# Felis catus ETHE1 (Metallo-beta-lactamase domain-containing protein)

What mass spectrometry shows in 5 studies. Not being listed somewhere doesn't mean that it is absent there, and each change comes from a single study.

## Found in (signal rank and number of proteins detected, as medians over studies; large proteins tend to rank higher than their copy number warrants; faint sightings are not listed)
* renal cortex — no. 490 of 2600 (1 study)
* renal medulla — no. 560 of 2400 (1 study)
* brain — no. 470 of 1300 (1 study)
* heart — no. 320 of 530 (1 study)
* oocytes — no. 790 of 3200 (1 study)
* skeletal muscle — no. 850 of 2100 (1 study)
* connective tissue — no. 950 of 1800 (1 study)